Arabidopsis thaliana At5g49210 AT5g49210/K21P3_8

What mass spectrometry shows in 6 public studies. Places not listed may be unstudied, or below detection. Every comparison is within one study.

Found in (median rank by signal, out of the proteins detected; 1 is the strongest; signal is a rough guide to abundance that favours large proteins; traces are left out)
* mature pollen: rank 1300 of 3700 (1 study)
* whole plant: rank 2500 of 7700 (2 studies, 2000 to 3100)
* seedling: rank 4200 of 6800 (1 study)

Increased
* carbon starvation vs control with carbon, in atg7 knockout [Arabidopsis thaliana plants]: 2.5-fold (n=4)

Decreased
* Cvi-0 vs Col-0, freshly harvested seeds, monosomal fraction [seeds of Arabidopsis thaliana accession Cvi-0 vs seeds of Arabidopsis thaliana accession Col-0]: quantified only in Col FH mono (n=3)

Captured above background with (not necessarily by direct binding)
* mtIF3-HA pull-down vs wild-type control pull-down [anti-HA pull-downs from mitochondria purified from Arabidopsis thaliana]: 6-fold (n=2)